## PHD finger-like domain-containing protein 5A (Phf5a) in Mus musculus (entries 1 to 156 of 313)

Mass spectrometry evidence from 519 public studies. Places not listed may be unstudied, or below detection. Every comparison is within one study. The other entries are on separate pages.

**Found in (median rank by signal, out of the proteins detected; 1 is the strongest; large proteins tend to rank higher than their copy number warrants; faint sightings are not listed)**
blood myeloid cells: no. 270 of 6000 (1 study)
J774A.1 cells: no. 610 of 5900 (1 study)
T cells: no. 640 of 6100 (3 studies, 500 to 1400)
CGR8 cells: no. 670 of 6000 (1 study)
hepatoma cells: no. 810 of 8600 (1 study)
MEF cells: no. 630 of 5100 (1 study)
hematopoietic stem cells: no. 620 of 4900 (2 studies, 550 to 700)
pancreatic cancer cells: no. 760 of 7100 (1 study)
femur: no. 780 of 6200 (1 study)
mIMCD-3 cells: no. 740 of 5100 (2 studies, 580 to 900)
mast cells: no. 900 of 6600 (1 study)
intestinal crypts: no. 720 of 4100 (1 study)
cancer-associated fibroblasts: no. 850 of 5500 (1 study)
leukemia stem cells: no. 890 of 6100 (2 studies, 680 to 1100)
microglia: no. 900 of 6100 (8 studies, middle half 470 to 1900)
CD4+ T cells: no. 920 of 6100 (9 studies, middle half 800 to 1200)
pancreatic cancer organoids: no. 860 of 5100 (1 study)
CD8+ T cells: no. 980 of 6700 (14 studies, middle half 830 to 1200)
activated CD4+ T cells: no. 820 of 4600 (2 studies, 650 to 990)
BMA3.1A7 cells: no. 900 of 5500 (1 study)
cortical GFP-negative cells: no. 830 of 4700 (1 study)
immortalized bone marrow-derived macrophages: no. 810 of 4400 (5 studies, 300 to 2400)
inhibitory forebrain neurons: no. 750 of 3800 (1 study)
IMG microglial cells: no. 1100 of 7700 (2 studies, 700 to 1500)
induced regulatory T cells: no. 760 of 3800 (1 study)
blood progenitor cells: no. 1200 of 8300 (1 study)
pancreatic epithelial cells: no. 960 of 5400 (1 study)
marginal zone B cells: no. 930 of 4900 (1 study)
forearm bone: no. 1100 of 6400 (1 study)
splenic marginal zone B cells: no. 930 of 4900 (1 study)
neural progenitor cells: no. 910 of 4600 (2 studies, 720 to 1100)
pelvis: no. 1000 of 6100 (1 study)
Neuro-2a cells: no. 990 of 5200 (4 studies, 720 to 1500)
primary myoblasts: no. 990 of 5000 (2 studies, 930 to 1000)
intestinal epithelial cells: no. 1200 of 7300 (1 study)
small cell lung cancer cells: no. 1100 of 5700 (1 study)
neocortex: no. 1000 of 5100 (1 study)
retinal progenitor cells: no. 990 of 4700 (1 study)
head: no. 1100 of 5800 (1 study)
ovary: no. 1200 of 6900 (2 studies, 810 to 1600)
bone marrow neutrophils: no. 920 of 4000 (3 studies, 490 to 1900)
muscle stem cells: no. 1100 of 5900 (2 studies)
posterior presomitic mesoderm: no. 1300 of 7400 (1 study)
splenic red pulp macrophages: no. 1200 of 6400 (1 study)
spleen B cells: no. 1200 of 5900 (2 studies, 920 to 1400)
naive CD4+ T cells: no. 940 of 3800 (3 studies, 370 to 1100)
pluripotent stem cells: no. 1300 of 7000 (1 study)
tenocytes: no. 1200 of 6200 (1 study)
MutuDC cells: no. 1300 of 6400 (1 study)
bone marrow pro/pre-B cells: no. 1000 of 4200 (1 study)
blastocyst: no. 1000 of 4300 (4 studies, 580 to 1700)
liver-recruited macrophages: no. 1100 of 4600 (1 study)
B cells: no. 1200 of 6000 (3 studies, 1200 to 4100)
naive CD8+ T cells: no. 1100 of 4700 (2 studies, 690 to 1500)
kidney glomerulus: no. 1500 of 8800 (1 study)
preCFU-E bone marrow progenitors: no. 1100 of 4400 (1 study)
mammary tumor cells: no. 860 of 2800 (2 studies, 760 to 960)
anterior presomitic mesoderm: no. 1400 of 7500 (1 study)
macrophages: no. 1200 of 5500 (2 studies, 910 to 1600)
blood basophils: no. 1000 of 3700 (1 study)
somites: no. 1500 of 7500 (1 study)
embryonic cerebral cortex: no. 1400 of 6200 (2 studies, 940 to 1800)
spleen T cells: no. 1000 of 3300 (1 study)
Hepa 1-6 cells: no. 1400 of 6100 (2 studies, 860 to 1900)
BV-2 cells: no. 1400 of 6100 (4 studies, 1000 to 3400)
bone marrow inflammatory monocytes: no. 1500 of 6700 (1 study)
kidney medullary cells: no. 1200 of 4200 (1 study)
γδT17 cells: no. 1400 of 6100 (1 study)
preMegE bone marrow progenitors: no. 1200 of 4200 (1 study)
Hoxb8-derived macrophages: no. 1300 of 5100 (2 studies, 1000 to 1600)
activated B cells: no. 1600 of 7800 (2 studies, 1100 to 2200)
glomerulus: no. 1200 of 4200 (3 studies, 650 to 2000)
nucleus pulposus: no. 1200 of 4300 (1 study)
RAW264.7 cells: no. 1400 of 5300 (3 studies, 760 to 2100)
renal proximal tubule cells: no. 860 of 2000 (1 study)
natural killer cells: no. 1300 of 4600 (2 studies, 1100 to 1400)
MIN6 cells: no. 1400 of 5600 (2 studies, 1400 to 1500)
Hoxb8 progenitor cells: no. 1300 of 4800 (1 study)
round spermatids: no. 1500 of 6100 (2 studies, 1500 to 1600)
cardiac outflow tract: no. 1500 of 6200 (1 study)
Th17 cells: no. 1500 of 6000 (1 study)
morula: no. 1100 of 3300 (3 studies, 950 to 1200)
embryonic stem cells: no. 1400 of 5000 (25 studies, middle half 1100 to 1600)
stomach: no. 1800 of 8000 (2 studies, 1600 to 2000)
hematopoietic progenitor cells: no. 1600 of 6600 (1 study)
cerebellum: no. 1600 of 6000 (7 studies, 730 to 3300)
intestine: no. 1800 of 7600 (3 studies, 1400 to 1800)
Hoxb8-FL cells: no. 1000 of 2600 (1 study)
olfactory bulb: no. 1500 of 5200 (2 studies, 810 to 2200)
forebrain excitatory neurons: no. 1400 of 4700 (1 study)
oocytes: no. 1400 of 4700 (2 studies, 1300 to 1600)
fibroblasts: no. 1700 of 6400 (2 studies, 1600 to 1700)
pancreatic islets: no. 1800 of 7200 (4 studies, 1200 to 2200)
thymus: no. 1900 of 7800 (3 studies, 1100 to 2300)
splenic CD4+ T cells: no. 870 of 1700 (1 study)
spermatogonia: no. 1600 of 5900 (2 studies, 1500 to 1800)
spleen: no. 1800 of 6800 (10 studies, middle half 1300 to 2000)
lymph node T cells: no. 1800 of 7000 (1 study)
bone marrow: no. 1600 of 5800 (2 studies, 1400 to 1800)
aorta: no. 1500 of 4600 (2 studies, 1000 to 1900)
Ba/F3 cells: no. 1500 of 4900 (3 studies, 960 to 1600)
astrocytes: no. 1800 of 6800 (2 studies, 960 to 2600)
paw skin: no. 1800 of 6900 (2 studies, 1400 to 2200)
gastruloids: no. 1600 of 5000 (1 study)
neural stem cells: no. 1400 of 4000 (3 studies, 950 to 2700)
RIL-175 cells: no. 980 of 1900 (1 study)
bone marrow-derived dendritic cells (Mus musculus with Murine coronavirus): no. 1100 of 2600 (1 study)
embryo: no. 1700 of 5400 (2 studies, 1400 to 1900)
AML cells: no. 1700 of 5600 (1 study)
colon epithelium (Mus musculus with Citrobacter rodentium): no. 1800 of 6300 (1 study)
colon epithelial cells: no. 1600 of 4700 (5 studies, 1400 to 4100)
C2C12 myotubes: no. 1700 of 5300 (2 studies, 870 to 2500)
MPC3 cells: no. 1200 of 2500 (1 study)
cytotoxic T cells: no. 1900 of 6600 (5 studies, 1500 to 2100)
Paneth cells (Mus musculus with Salmonella enterica): no. 1600 of 4600 (1 study)
testis: no. 1800 of 5900 (7 studies, 980 to 2200)
late 1-cell embryo: no. 1700 of 5200 (2 studies, 1400 to 1900)
embryonic fibroblasts: no. 1600 of 4700 (25 studies, middle half 1300 to 2300)
bone marrow-derived macrophages: no. 1800 of 6100 (9 studies, middle half 1500 to 1900)
C2C12 cells: no. 1800 of 6100 (2 studies, 1400 to 2300)
Th2 cells: no. 2000 of 7200 (2 studies, 1300 to 2700)
Paneth cells: no. 1600 of 4600 (1 study)
bone marrow monocytes: no. 1500 of 4100 (1 study)
iKras PDAC cells: no. 1700 of 5100 (1 study)
brain endothelial cells: no. 1600 of 4300 (5 studies, 1000 to 2700)
NCU10K cells: no. 1500 of 3600 (1 study)
NIH-3T3 cells: no. 1800 of 5300 (6 studies, 670 to 2600)
skin fibroblasts: no. 1800 of 5400 (1 study)
TtT/GF cells: no. 1100 of 2000 (1 study)
intestinal organoids: no. 1700 of 4600 (3 studies, 1300 to 2000)
cultured microglia: no. 2100 of 7000 (1 study)
T-cell blasts: no. 1600 of 4100 (1 study)
quadriceps muscle: no. 1700 of 4200 (2 studies, 1000 to 2400)
hepatocytes: no. 2200 of 7100 (2 studies, 1300 to 3000)
thoracic aorta: no. 2300 of 7900 (1 study)
bEnd.3 cells: no. 1900 of 5600 (1 study)
peritoneal macrophages: no. 2200 of 6800 (1 study)
LLC cells: no. 1900 of 5500 (1 study)
bone marrow-derived dendritic cells: no. 1400 of 2900 (2 studies, 1100 to 1700)
spermatocytes: no. 2200 of 7000 (1 study)
MII oocytes: no. 1900 of 5200 (2 studies, 1800 to 2100)
sublingual gland: no. 1700 of 3900 (1 study)
8-cell embryo: no. 1700 of 3900 (2 studies, 1600 to 1700)
muscle: no. 1600 of 3500 (1 study)
lung tumor: no. 1900 of 5000 (2 studies, 1100 to 2700)
pancreas: no. 2300 of 7400 (2 studies, 2200 to 2500)
primary neurons: no. 2600 of 9200 (1 study)
AML12 cells: no. 1800 of 4100 (3 studies, 1500 to 1800)
cecum: no. 1800 of 4200 (1 study)
RAW264.7 cells (Mus musculus with Streptococcus suis): no. 1500 of 2800 (1 study)
E0771 cells: no. 2200 of 6000 (1 study)
late 2-cell embryo: no. 2000 of 5200 (2 studies, 1500 to 2500)
Y1 cells: no. 1600 of 3400 (1 study)
small intestine epithelium: no. 2000 of 4900 (1 study)
cortical neurons: no. 2200 of 5800 (6 studies, 690 to 4500)
gonadal white adipocytes: no. 2500 of 7600 (1 study)